PA14_53040 – MliC domain-containing protein in Pseudomonas aeruginosa

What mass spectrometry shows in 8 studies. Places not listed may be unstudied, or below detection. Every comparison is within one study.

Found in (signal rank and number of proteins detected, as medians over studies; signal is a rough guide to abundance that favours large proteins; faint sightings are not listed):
• cultured cells  rank 330 of 2400 (7 studies, 320 to 1300)
• pellicle biofilm  rank 570 of 1800 (1 study)

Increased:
• 6 h vs 1 h of growth, in Pseudomonas aeruginosa PA14 liquid cultures: 1.7-fold (n=4)
• 10 h vs 1 h of growth, in Pseudomonas aeruginosa PA14 liquid cultures: 1.8-fold (n=4)

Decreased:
• nutrient-replete growth vs 48 h nitrogen starvation, in Pseudomonas aeruginosa UCBPP-PA14 cells in MOPS minimal medium: 2-fold (n=4)
• 3 h vs 1 h of growth, in Pseudomonas aeruginosa PA14 liquid cultures: 1.6-fold (n=4)